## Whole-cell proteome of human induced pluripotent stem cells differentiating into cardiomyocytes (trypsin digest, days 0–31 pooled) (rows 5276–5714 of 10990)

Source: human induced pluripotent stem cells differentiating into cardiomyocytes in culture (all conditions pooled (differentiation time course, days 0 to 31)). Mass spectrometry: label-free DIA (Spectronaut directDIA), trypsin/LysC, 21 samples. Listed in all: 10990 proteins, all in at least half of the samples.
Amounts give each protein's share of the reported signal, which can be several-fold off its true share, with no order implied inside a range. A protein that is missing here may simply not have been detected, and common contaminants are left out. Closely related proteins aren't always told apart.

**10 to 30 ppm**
symbol,accession,protein
A0A494C100,A0A494C100,Cardiolipin synthase (CMP-forming)
A0A6Q8PFP0,A0A6Q8PFP0,G1/S-specific cyclin-D2
AAGAB,Q6PD74,Alpha- and gamma-adaptin-binding protein p34
ABHD6,Q9BV23,Monoacylglycerol lipase ABHD6
ACVR1,Q04771,Activin receptor type-1
ADAMTS7,Q9UKP4,A disintegrin and metalloproteinase with thrombospondin motifs 7
AFF1,P51825,AF4/FMR2 family member 1
AGMAT,Q9BSE5,"Guanidino acid hydrolase, mitochondrial"
AGTPBP1,Q9UPW5,Cytosolic carboxypeptidase 1
AGTRAP,Q6RW13,Type-1 angiotensin II receptor-associated protein
AJUBA,Q96IF1,LIM domain-containing protein ajuba
AK5,Q9Y6K8,Adenylate kinase isoenzyme 5
AKIRIN1,Q9H9L7,Akirin-1
ALKBH7,Q9BT30,"Alpha-ketoglutarate-dependent dioxygenase alkB homolog 7, mitochondrial"
AMDHD2,Q9Y303,N-acetylglucosamine-6-phosphate deacetylase
ANAPC13,Q9BS18,Anaphase-promoting complex subunit 13
ANAPC2,Q9UJX6,Anaphase-promoting complex subunit 2
ANKMY2,Q8IV38,Ankyrin repeat and MYND domain-containing protein 2
ANKRD28,O15084,Serine/threonine-protein phosphatase 6 regulatory ankyrin repeat subunit A
ANXA1,P04083,Annexin A1
AP1S1,P61966,AP-1 complex subunit sigma-1A
ARFGAP3,Q9NP61,ADP-ribosylation factor GTPase-activating protein 3
ARFGEF2,Q9Y6D5,Brefeldin A-inhibited guanine nucleotide-exchange protein 2
ARFIP2,P53365,Arfaptin-2
ARHGAP21,A0A805TBS0,Rho GTPase-activating protein 21
ARHGAP4,P98171,Rho GTPase-activating protein 4
ARHGEF37,A1IGU5,Rho guanine nucleotide exchange factor 37
ARIH2,O95376,E3 ubiquitin-protein ligase ARIH2
ASF1B,Q9NVP2,Histone chaperone ASF1B
ASRGL1,Q7L266,Isoaspartyl peptidase/L-asparaginase
ATAT1,Q5SQI0,Alpha-tubulin N-acetyltransferase 1
ATF6B,Q99941,Cyclic AMP-dependent transcription factor ATF-6 beta
ATP13A2,Q9NQ11,Polyamine-transporting ATPase 13A2
ATP1A3,P13637,Sodium/potassium-transporting ATPase subunit alpha-3
ATP2A3,Q93084,Sarcoplasmic/endoplasmic reticulum calcium ATPase 3
ATP6V1B1,P15313,"V-type proton ATPase subunit B, kidney isoform"
BAD,Q92934,Bcl2-associated agonist of cell death
BAHD1,Q8TBE0,Bromo adjacent homology domain-containing 1 protein
BBX,Q8WY36,HMG box transcription factor BBX
BICD1,Q96G01,Protein bicaudal D homolog 1
BICRA,Q9NZM4,BRD4-interacting chromatin-remodeling complex-associated protein
BLOC1S1,P78537,Biogenesis of lysosome-related organelles complex 1 subunit 1
BMPR1A,P36894,Bone morphogenetic protein receptor type-1A
BOLA1,Q9Y3E2,BolA-like protein 1
BOLA3,Q53S33,BolA-like protein 3
BRAT1,Q6PJG6,Integrator complex assembly factor BRAT1
BRMS1L,Q5PSV4,Breast cancer metastasis-suppressor 1-like protein
BRPF1,P55201,Peregrin
BRWD3,Q6RI45,Bromodomain and WD repeat-containing protein 3
BSDC1,Q9NW68,BSD domain-containing protein 1
BUB1B,O60566,Mitotic checkpoint serine/threonine-protein kinase BUB1 beta
BUD23,O43709,18S rRNA (guanine-N(7))-methyltransferase
C11orf54,A0A087WT99,
C1orf52,Q8N6N3,UPF0690 protein C1orf52
CAB39L,Q9H9S4,Calcium-binding protein 39-like
CABIN1,Q9Y6J0,Calcineurin-binding protein cabin-1
CASC3,O15234,Protein CASC3
CASKIN1,Q8WXD9,Caskin-1
CASP9,P55211,Caspase-9
CCDC127,Q96BQ5,Coiled-coil domain-containing protein 127
CCDC71,Q8IV32,Coiled-coil domain-containing protein 71
CCNA2,P20248,Cyclin-A2
CCNH,P51946,Cyclin-H
CCNL1,Q9UK58,Cyclin-L1
CCNT1,O60563,Cyclin-T1
CENPQ,Q7L2Z9,Centromere protein Q
CENPU,Q71F23,Centromere protein U
CHEK1,O14757,Serine/threonine-protein kinase Chk1
CHKB,Q9Y259,Choline/ethanolamine kinase
CLCN3,P51790,H(+)/Cl(-) exchange transporter 3
CMBL,Q96DG6,Carboxymethylenebutenolidase homolog
CNNM2,Q9H8M5,Metal transporter CNNM2
CNOT4,O95628,CCR4-NOT transcription complex subunit 4
COG6,Q9Y2V7,Conserved oligomeric Golgi complex subunit 6
COMMD10,Q9Y6G5,COMM domain-containing protein 10
COMMD5,Q9GZQ3,COMM domain-containing protein 5
COPS7A,Q9UBW8,COP9 signalosome complex subunit 7a
COX11,Q9Y6N1,"Cytochrome c oxidase assembly protein COX11, mitochondrial"
CRLF3,Q8IUI8,Cytokine receptor-like factor 3
CRYAB,P02511,Alpha-crystallin B chain
CSNK1G3,Q9Y6M4,Casein kinase I isoform gamma-3
CTH,P32929,Cystathionine gamma-lyase
CTNNAL1,Q9UBT7,Alpha-catulin
CUL9,Q8IWT3,Cullin-9
CWC25,Q9NXE8,Pre-mRNA-splicing factor CWC25 homolog
CWF19L2,Q2TBE0,CWF19-like protein 2
CYBA,P13498,Cytochrome b-245 light chain
CYP1B1,Q16678,Cytochrome P450 1B1
CYP26A1,O43174,Cytochrome P450 26A1
DAGLB,Q8NCG7,Diacylglycerol lipase-beta
DCP2,Q8IU60,m7GpppN-mRNA hydrolase
DCTN5,Q9BTE1,Dynactin subunit 5
DESI2,Q9BSY9,Deubiquitinase DESI2
DHDDS,Q86SQ9,Dehydrodolichyl diphosphate synthase complex subunit DHDDS
DHX40,Q8IX18,Probable ATP-dependent RNA helicase DHX40
DIAPH2,O60879,Protein diaphanous homolog 2
DIS3L2,Q8IYB7,DIS3-like exonuclease 2
DKK4,Q9UBT3,Dickkopf-related protein 4
DLG5,Q8TDM6,Disks large homolog 5
DLGAP5,Q15398,Disks large-associated protein 5
DMXL1,F5H269,DmX-like protein 1
DNAJB14,Q8TBM8,DnaJ homolog subfamily B member 14
DPCD,Q9BVM2,Protein DPCD
DPH2,Q9BQC3,2-(3-amino-3-carboxypropyl)histidine synthase subunit 2
DPP7,Q9UHL4,Dipeptidyl peptidase 2
DST,A0A7P0T890,Dystonin
DSTYK,Q6XUX3,Dual serine/threonine and tyrosine protein kinase
DUS4L-BCAP29,A0A669KAY5,tRNA-dihydrouridine(20a/20b) synthase [NAD(P)+]-like
DYNC2H1,Q8NCM8,Cytoplasmic dynein 2 heavy chain 1
EIF4EBP2,Q13542,Eukaryotic translation initiation factor 4E-binding protein 2
EIPR1,Q53HC9,EARP and GARP complex-interacting protein 1
ELFN1,P0C7U0,Protein ELFN1
EMILIN1,Q9Y6C2,EMILIN-1
ENDOD1,O94919,Endonuclease domain-containing 1 protein
ENST00000336283_5,ENST00000336283_5_5:140550702-140557488:,
ENST00000428553_11,ENST00000428553_11_11:74745718-74746114:,
ERCC1,P07992,DNA excision repair protein ERCC-1
ERCC6L,Q2NKX8,DNA excision repair protein ERCC-6-like
EXOG,Q9Y2C4,"Nuclease EXOG, mitochondrial"
FAH,P16930,Fumarylacetoacetase
FAM210A,Q96ND0,Protein FAM210A
FAM3A,P98173,Protein FAM3A
FAM76B,Q5HYJ3,Protein FAM76B
FAM8A1,Q9UBU6,Protein FAM8A1
FBXL12,Q9NXK8,F-box/LRR-repeat protein 12
FBXL19,Q6PCT2,F-box/LRR-repeat protein 19
FBXL6,Q8N531,F-box/LRR-repeat protein 6
FHL3,Q13643,Four and a half LIM domains protein 3
FLT1,P17948,Vascular endothelial growth factor receptor 1
FLYWCH2,Q96CP2,FLYWCH family member 2
FNBP1,H0Y7W6,Formin binding protein 1
FOXP4,Q8IVH2,Forkhead box protein P4
FRYL,A0A2C9F2R7,FRY like transcription coactivator
GABARAPL1,Q9H0R8,Gamma-aminobutyric acid receptor-associated protein-like 1
GAL,P22466,Galanin peptides
GALNT17,Q6IS24,Polypeptide N-acetylgalactosaminyltransferase 17
GATA2,P23769,Endothelial transcription factor GATA-2
GCC1,Q96CN9,GRIP and coiled-coil domain-containing protein 1
GET1-SH3BGR,A0A3B3ITX9,Guided entry of tail-anchored proteins factor 1
GGPS1,O95749,Geranylgeranyl pyrophosphate synthase
GGT1,P19440,Glutathione hydrolase 1 proenzyme
GINS4,Q9BRT9,DNA replication complex GINS protein SLD5
GIT2,Q14161,ARF GTPase-activating protein GIT2
GNPTG,H0YEA7,N-acetylglucosamine-1-phosphotransferase subunit gamma
GRB7,Q14451,Growth factor receptor-bound protein 7
GRPEL2,Q8TAA5,"GrpE protein homolog 2, mitochondrial"
GSTCD,Q8NEC7,Glutathione S-transferase C-terminal domain-containing protein
GTF2H1,P32780,General transcription factor IIH subunit 1
GTF2H4,Q92759,General transcription factor IIH subunit 4
GTF2H5,Q6ZYL4,General transcription factor IIH subunit 5
GTPBP8,Q8N3Z3,GTP-binding protein 8
H2BK1,A0A2R8Y619,Histone H2B type 2-K1
HAUS5,O94927,HAUS augmin-like complex subunit 5
HAUS6,Q7Z4H7,HAUS augmin-like complex subunit 6
HECW2,Q9P2P5,E3 ubiquitin-protein ligase HECW2
HERC2,O95714,E3 ubiquitin-protein ligase HERC2
HERPUD1,Q15011,Homocysteine-responsive endoplasmic reticulum-resident ubiquitin-like domain member 1 protein
HID1,Q8IV36,Protein HID1
HIRIP3,Q9BW71,HIRA-interacting protein 3
HMOX1,P09601,Heme oxygenase 1
HOMER3,Q9NSC5,Homer protein homolog 3
HPS6,Q86YV9,BLOC-2 complex member HPS6
HSCB,Q8IWL3,Iron-sulfur cluster co-chaperone protein HscB
HSD11B2,P80365,11-beta-hydroxysteroid dehydrogenase type 2
HSD17B11,Q8NBQ5,Estradiol 17-beta-dehydrogenase 11
HSPA1L,P34931,Heat shock 70 kDa protein 1-like
IFI30,P13284,Gamma-interferon-inducible lysosomal thiol reductase
INAFM2,P0DMQ5,Putative transmembrane protein INAFM2
ING2,Q9H160,Inhibitor of growth protein 2
INO80,Q9ULG1,Chromatin-remodeling ATPase INO80
IQGAP3,Q86VI3,Ras GTPase-activating-like protein IQGAP3
ISG15,P05161,Ubiquitin-like protein ISG15
ITCH,Q96J02,E3 ubiquitin-protein ligase Itchy homolog
ITFG1,Q8TB96,T-cell immunomodulatory protein
KANSL3,Q9P2N6,KAT8 regulatory NSL complex subunit 3
KCTD15,Q96SI1,BTB/POZ domain-containing protein KCTD15
KDM6B,O15054,Lysine-specific demethylase 6B
KIF1C,O43896,Kinesin-like protein KIF1C
KLHL42,Q9P2K6,Kelch-like protein 42
KNSTRN,Q9Y448,Small kinetochore-associated protein
LARGE2,Q8N3Y3,Xylosyl- and glucuronyltransferase LARGE2
LBH,B5MBX5,Protein LBH
LDAF1,Q96B96,Lipid droplet assembly factor 1
LDHD,Q86WU2,"Probable D-lactate dehydrogenase, mitochondrial"
LGALS3,P17931,Galectin-3
LGALSL,Q3ZCW2,Galectin-related protein
LMF2,Q9BU23,Lipase maturation factor 2
LRIG3,Q6UXM1,Leucine-rich repeats and immunoglobulin-like domains protein 3
LRRC20,Q8TCA0,Leucine-rich repeat-containing protein 20
LTV1,Q96GA3,Protein LTV1 homolog
LYRM4,Q9HD34,LYR motif-containing protein 4
MAD2L1BP,Q15013,MAD2L1-binding protein
MAEA,E7ESC7,E3 ubiquitin-protein transferase MAEA
MAGI2,Q86UL8,"Membrane-associated guanylate kinase, WW and PDZ domain-containing protein 2"
MAPK8,P45983,Mitogen-activated protein kinase 8
MAPK9,P45984,Mitogen-activated protein kinase 9
MAPKAPK2,P49137,MAP kinase-activated protein kinase 2
MB,P02144,Myoglobin
MBIP,Q9NS73,MAP3K12-binding inhibitory protein 1
MED10,Q9BTT4,Mediator of RNA polymerase II transcription subunit 10
MED18,Q9BUE0,Mediator of RNA polymerase II transcription subunit 18
MED22,Q15528,Mediator of RNA polymerase II transcription subunit 22
MED27,Q6P2C8,Mediator of RNA polymerase II transcription subunit 27
MED6,O75586,Mediator of RNA polymerase II transcription subunit 6
MED7,O43513,Mediator of RNA polymerase II transcription subunit 7
MED9,Q9NWA0,Mediator of RNA polymerase II transcription subunit 9
METTL2B,Q6P1Q9,tRNA N(3)-cytidine methyltransferase METTL2B
MEX3C,Q5U5Q3,RNA-binding E3 ubiquitin-protein ligase MEX3C
MICAL1,Q8TDZ2,[F-actin]-monooxygenase MICAL1
MICU1,Q9BPX6,"Calcium uptake protein 1, mitochondrial"
MIS12,Q9H081,Protein MIS12 homolog
MKRN2,Q9H000,E3 ubiquitin-protein ligase makorin-2
MLST8,Q9BVC4,Target of rapamycin complex subunit LST8
MNAT1,P51948,CDK-activating kinase assembly factor MAT1
MPP7,Q5T2T1,MAGUK p55 subfamily member 7
MRI1,Q9BV20,Methylthioribose-1-phosphate isomerase
MRM1,Q6IN84,"rRNA methyltransferase 1, mitochondrial"
MSTRG.20880.8_20,MSTRG.20880.8_20_20:34876645-34927211:+,
MSTRG.22165.1_22,MSTRG.22165.1_22_22:31212408-31277137:+,
MSTRG.4035.1_10,MSTRG.4035.1_10_10:68572338-68691811:+,
MSTRG.499.2_1,MSTRG.499.2_1_1:23429858-23484133:-,
MSTRG.8955.1_13,MSTRG.8955.1_13_13:52703597-52739782:-,
MSTRG.986.1_1,MSTRG.986.1_1_1:44412097-44650772:+,
MT-CO3,P00414,Cytochrome c oxidase subunit 3
MT-ND5,P03915,NADH-ubiquinone oxidoreductase chain 5
MTERF4,Q7Z6M4,"Transcription termination factor 4, mitochondrial"
MTFMT,Q96DP5,"Methionyl-tRNA formyltransferase, mitochondrial"
MTMR14,Q8NCE2,"Phosphatidylinositol-3,5-bisphosphate 3-phosphatase MTMR14"
MTMR6,Q9Y217,"Phosphatidylinositol-3,5-bisphosphate 3-phosphatase MTMR6"
MTTP,P55157,Microsomal triglyceride transfer protein large subunit
MUTYH,Q9UIF7,Adenine DNA glycosylase
MVK,Q03426,Mevalonate kinase
N4BP2,Q86UW6,NEDD4-binding protein 2
NAA16,Q6N069,"N-alpha-acetyltransferase 16, NatA auxiliary subunit"
NAF1,Q96HR8,H/ACA ribonucleoprotein complex non-core subunit NAF1
NDUFAF1,Q9Y375,"Complex I intermediate-associated protein 30, mitochondrial"
NECAP1,Q8NC96,Adaptin ear-binding coat-associated protein 1
NEK3,P51956,Serine/threonine-protein kinase Nek3
NEPRO,Q6NW34,Nucleolus and neural progenitor protein
NF2,A0A5K1VW66,Merlin
NFATC1,O95644,"Nuclear factor of activated T-cells, cytoplasmic 1"
NISCH,Q9Y2I1,Nischarin
NLGN1,Q8N2Q7,Neuroligin-1
NODAL,Q96S42,Nodal homolog
NOMO1,Q15155,BOS complex subunit NOMO1
NQO1,P15559,NAD(P)H dehydrogenase [quinone] 1
NR2C1,P13056,Nuclear receptor subfamily 2 group C member 1
NR6A1,Q15406,Nuclear receptor subfamily 6 group A member 1
NSMCE1,Q8WV22,Non-structural maintenance of chromosomes element 1 homolog
NSMCE4A,Q9NXX6,Non-structural maintenance of chromosomes element 4 homolog A
NT5DC3,Q86UY8,5'-nucleotidase domain-containing protein 3
NUDT19,A8MXV4,Acyl-coenzyme A diphosphatase NUDT19
NUP42,O15504,Nucleoporin NUP42
NUS1,Q96E22,Dehydrodolichyl diphosphate synthase complex subunit NUS1
OSBPL1A,Q9BXW6,Oxysterol-binding protein-related protein 1
OSBPL5,Q9H0X9,Oxysterol-binding protein-related protein 5
P2RX4,Q99571,P2X purinoceptor 4
PAAF1,Q9BRP4,Proteasomal ATPase-associated factor 1
PARG,Q86W56,Poly(ADP-ribose) glycohydrolase
PCDHGB6,Q9Y5F9,Protocadherin gamma-B6
PCGF6,Q9BYE7,Polycomb group RING finger protein 6
PCYT2,Q99447,Ethanolamine-phosphate cytidylyltransferase
PDLIM4,P50479,PDZ and LIM domain protein 4
PDRG1,Q9NUG6,p53 and DNA damage-regulated protein 1
PDZD8,Q8NEN9,PDZ domain-containing protein 8
PEX10,O60683,Peroxisome biogenesis factor 10
PEX13,Q92968,Peroxisomal membrane protein PEX13
PFKFB2,O60825,"6-phosphofructo-2-kinase/fructose-2,6-bisphosphatase 2"
PGS1,Q32NB8,"CDP-diacylglycerol--glycerol-3-phosphate 3-phosphatidyltransferase, mitochondrial"
PHACTR2,J3KP75,Phosphatase and actin regulator
PHF2,O75151,Lysine-specific demethylase PHF2
PHF21A,Q96BD5,PHD finger protein 21A
PHKB,Q93100,Phosphorylase b kinase regulatory subunit beta
PHKG2,P15735,"Phosphorylase b kinase gamma catalytic chain, liver/testis isoform"
PKD2,Q13563,Polycystin-2
PKNOX1,P55347,Homeobox protein PKNOX1
PLP2,Q04941,Proteolipid protein 2
PLXNA4,Q9HCM2,Plexin-A4
PNPLA8,Q9NP80,Calcium-independent phospholipase A2-gamma
POLI,Q9UNA4,DNA polymerase iota
POLR2F,F8WC47,"DNA-directed RNA polymerases I, II, and III subunit RPABC2"
POLR3D,P05423,DNA-directed RNA polymerase III subunit RPC4
POLR3E,Q9NVU0,DNA-directed RNA polymerase III subunit RPC5
PPL,O60437,Periplakin
PPP1R21,Q6ZMI0,Protein phosphatase 1 regulatory subunit 21
PPP6R2,O75170,Serine/threonine-protein phosphatase 6 regulatory subunit 2
PRDM2,Q13029,PR domain zinc finger protein 2
PRKAB1,Q9Y478,5'-AMP-activated protein kinase subunit beta-1
PRKAB2,O43741,5'-AMP-activated protein kinase subunit beta-2
PRPF18,Q99633,Pre-mRNA-splicing factor 18
PRR36,Q9H6K5,Proline-rich protein 36
PSRC1,Q6PGN9,Proline/serine-rich coiled-coil protein 1
PTER,Q96BW5,N-acetyltaurine hydrolase
PTPN21,Q16825,Tyrosine-protein phosphatase non-receptor type 21
PTPN9,P43378,Tyrosine-protein phosphatase non-receptor type 9
PWWP3A,Q2TAK8,PWWP domain-containing DNA repair factor 3A
RAB11A,B4DQU5,"RAB11A, member RAS oncogene family"
RABIF,P47224,Guanine nucleotide exchange factor MSS4
RAD18,Q9NS91,E3 ubiquitin-protein ligase RAD18
RALGPS2,Q86X27,Ras-specific guanine nucleotide-releasing factor RalGPS2
RANBP10,Q6VN20,Ran-binding protein 10
RAP2A,P10114,Ras-related protein Rap-2a
RBM20,Q5T481,RNA-binding protein 20
RECQL4,O94761,ATP-dependent DNA helicase Q4
REPIN1,Q9BWE0,DNA-binding protein REPIN1
REST,Q13127,RE1-silencing transcription factor
RFX2,P48378,DNA-binding protein RFX2
RFX3,P48380,Transcription factor RFX3
RGPD1,P0DJD0,RANBP2-like and GRIP domain-containing protein 1
RIGI,O95786,Antiviral innate immune response receptor RIG-I
RINT1,Q6NUQ1,RAD50-interacting protein 1
RNASEH1,O60930,Ribonuclease H1
RNF135,Q8IUD6,E3 ubiquitin-protein ligase RNF135
RPP25L,Q8N5L8,Ribonuclease P protein subunit p25-like protein
RPS6KB2,Q9UBS0,Ribosomal protein S6 kinase beta-2
RPUSD4,Q96CM3,"Pseudouridylate synthase RPUSD4, mitochondrial"
RRAGA,Q7L523,Ras-related GTP-binding protein A
RTKN,Q9BST9,Rhotekin
SAAL1,J3KND1,Protein SAAL1
SATB1,Q01826,DNA-binding protein SATB1
SCAP,Q12770,Sterol regulatory element-binding protein cleavage-activating protein
SDE2,Q6IQ49,Splicing regulator SDE2
SEC22A,Q96IW7,Vesicle-trafficking protein SEC22a
SELENOT,P62341,Thioredoxin reductase-like selenoprotein T
SH3KBP1,Q96B97,SH3 domain-containing kinase-binding protein 1
SHISA2,Q6UWI4,Protein shisa-2 homolog
SIK3,Q9Y2K2,Serine/threonine-protein kinase SIK3
SIL1,Q9H173,Nucleotide exchange factor SIL1
SIPA1L2,Q9P2F8,Signal-induced proliferation-associated 1-like protein 2
SKA3,Q8IX90,Spindle and kinetochore-associated protein 3
SLC26A6,Q9BXS9,Solute carrier family 26 member 6
SLC27A6,Q9Y2P4,Long-chain fatty acid transport protein 6
SLC37A4,A0AAG2UWJ2,Solute carrier family 37 member 4
SLC38A9,Q8NBW4,Neutral amino acid transporter 9
SMAD4,Q13485,Mothers against decapentaplegic homolog 4
SMIM1,B2RUZ4,Small integral membrane protein 1
SMYD1,E9PHG3,[histone H3]-lysine(4) N-trimethyltransferase
SNAP25,P60880,Synaptosomal-associated protein 25
SNX17,Q15036,Sorting nexin-17
SPAST,Q9UBP0,Spastin
SPC25,Q9HBM1,Kinetochore protein Spc25
SPDL1,Q96EA4,Protein Spindly
SPIN2B,Q9BPZ2,Spindlin-2B
SPRY4,Q9C004,Protein sprouty homolog 4
SREBF2,Q12772,Sterol regulatory element-binding protein 2
SSNA1,O43805,Microtubule nucleation factor SSNA1
STAT6,P42226,Signal transducer and activator of transcription 6
STK11IP,Q8N1F8,Serine/threonine-protein kinase 11-interacting protein
SULF2,Q8IWU5,Extracellular sulfatase Sulf-2
SUPT20H,Q8NEM7,Transcription factor SPT20 homolog
SUPT7L,O94864,STAGA complex 65 subunit gamma
SV2A,Q7L0J3,Synaptic vesicle glycoprotein 2A
TADA1,Q96BN2,Transcriptional adapter 1
TADA2B,Q86TJ2,Transcriptional adapter 2-beta
TAF10,Q12962,Transcription initiation factor TFIID subunit 10
TAF3,Q5VWG9,Transcription initiation factor TFIID subunit 3
TAF5L,O75529,TAF5-like RNA polymerase II p300/CBP-associated factor-associated factor 65 kDa subunit 5L
TBC1D17,Q9HA65,TBC1 domain family member 17
TBCK,Q8TEA7,TBC domain-containing protein kinase-like protein
TBK1,Q9UHD2,Serine/threonine-protein kinase TBK1
TBL1X,O60907,F-box-like/WD repeat-containing protein TBL1X
TCF7L1,Q9HCS4,Transcription factor 7-like 1
TDRKH,Q9Y2W6,Tudor and KH domain-containing protein
TEAD1,E9PKB7,TEA domain transcription factor 1
TECPR2,O15040,Tectonin beta-propeller repeat-containing protein 2
TENM3,Q9P273,Teneurin-3
TENM4,Q6N022,Teneurin-4
TENT2,Q6PIY7,Poly(A) RNA polymerase GLD2
TENT4B,Q8NDF8,Terminal nucleotidyltransferase 4B
TMED8,Q6PL24,Protein TMED8
TMEM126B,Q8IUX1,"Complex I assembly factor TMEM126B, mitochondrial"
TMEM135,Q86UB9,Transmembrane protein 135
TMEM161A,Q9NX61,Transmembrane protein 161A
TMEM179B,Q7Z7N9,Transmembrane protein 179B
TMEM263,Q8WUH6,Transmembrane protein 263
TMEM63A,O94886,Mechanosensitive cation channel TMEM63A
TMEM70,Q9BUB7,"Transmembrane protein 70, mitochondrial"
TMPPE,Q6ZT21,Transmembrane protein with metallophosphoesterase domain
TNRC18,O15417,Trinucleotide repeat-containing gene 18 protein
TNRC6B,Q9UPQ9,Trinucleotide repeat-containing gene 6B protein
TOP3B,O95985,DNA topoisomerase 3-beta-1
TRAF6,Q9Y4K3,TNF receptor-associated factor 6
TRAPPC13,A5PLN9,Trafficking protein particle complex subunit 13
TRAPPC9,Q96Q05,Trafficking protein particle complex subunit 9
TRIM11,Q96F44,E3 ubiquitin-protein ligase TRIM11
TRIM4,Q9C037,E3 ubiquitin-protein ligase TRIM4
TRMT11,Q7Z4G4,tRNA (guanine(10)-N(2))-methyltransferase TRMT11
TRPM4,Q8TD43,Transient receptor potential cation channel subfamily M member 4
TSC22D1,Q15714,TSC22 domain family protein 1
TSEN34,Q9BSV6,tRNA-splicing endonuclease subunit Sen34
TTC4,O95801,Tetratricopeptide repeat protein 4
TUFT1,Q9NNX1,Tuftelin
TUG1,A0A6I8PU40,Taurine up-regulated 1 protein
TWSG1,Q9GZX9,Twisted gastrulation protein homolog 1
TYSND1,Q2T9J0,Peroxisomal leader peptide-processing protease
UBE2H,P62256,Ubiquitin-conjugating enzyme E2 H
UBP1,Q9NZI7,Upstream-binding protein 1
UCK1,Q9HA47,Uridine-cytidine kinase 1
UCK2,Q9BZX2,Uridine-cytidine kinase 2
UQCC6,Q69YU5,Ubiquinol-cytochrome c reductase complex assembly factor 6
USP3,Q9Y6I4,Ubiquitin carboxyl-terminal hydrolase 3
USP32,Q8NFA0,Ubiquitin carboxyl-terminal hydrolase 32
USP4,Q13107,Ubiquitin carboxyl-terminal hydrolase 4
USP9Y,O00507,Ubiquitin carboxyl-terminal hydrolase 9Y
UXS1,Q8NBZ7,UDP-glucuronic acid decarboxylase 1
VASN,Q6EMK4,Vasorin
VCAM1,P19320,Vascular cell adhesion protein 1
VPS37A,Q8NEZ2,Vacuolar protein sorting-associated protein 37A
VPS37B,Q9H9H4,Vacuolar protein sorting-associated protein 37B
VPS37C,A5D8V6,Vacuolar protein sorting-associated protein 37C
VPS8,C9JJN9,Vacuolar protein sorting-associated protein 8 homolog
VWDE,Q8N2E2,von Willebrand factor D and EGF domain-containing protein
WASHC3,Q9Y3C0,WASH complex subunit 3
WDR11,Q9BZH6,WD repeat-containing protein 11
WDR20,Q8TBZ3,WD repeat-containing protein 20
WDR37,Q9Y2I8,WD repeat-containing protein 37
WDR7,Q9Y4E6,WD repeat-containing protein 7
WRAP53,Q9BUR4,Telomerase Cajal body protein 1
WRN,Q14191,Bifunctional 3'-5' exonuclease/ATP-dependent helicase WRN
WWP2,O00308,NEDD4-like E3 ubiquitin-protein ligase WWP2
YBEY,P58557,Endoribonuclease YbeY
ZBTB39,O15060,Zinc finger and BTB domain-containing protein 39
ZBTB44,H0YEM9,Zinc finger and BTB domain-containing protein 44
ZBTB9,Q96C00,Zinc finger and BTB domain-containing protein 9
ZDHHC3,Q9NYG2,Palmitoyltransferase ZDHHC3
ZFAND1,Q8TCF1,AN1-type zinc finger protein 1
ZFC3H1,O60293,Zinc finger C3H1 domain-containing protein
ZFP36L1,Q07352,mRNA decay activator protein ZFP36L1
ZFYVE19,Q96K21,Abscission/NoCut checkpoint regulator
ZNF106,H3BSS6,Zinc finger protein 106
ZNF143,P52747,Zinc finger protein 143
ZNF316,A6NFI3,Zinc finger protein 316
ZNF362,Q5T0B9,Zinc finger protein 362
ZNF483,Q8TF39,Zinc finger protein 483
ZNF574,Q6ZN55,Zinc finger protein 574
ZNF691,Q5VV52,Zinc finger protein 691
ZNF768,Q9H5H4,Zinc finger protein 768
ZNF800,Q2TB10,Zinc finger protein 800
ZSCAN10,Q96SZ4,Zinc finger and SCAN domain-containing protein 10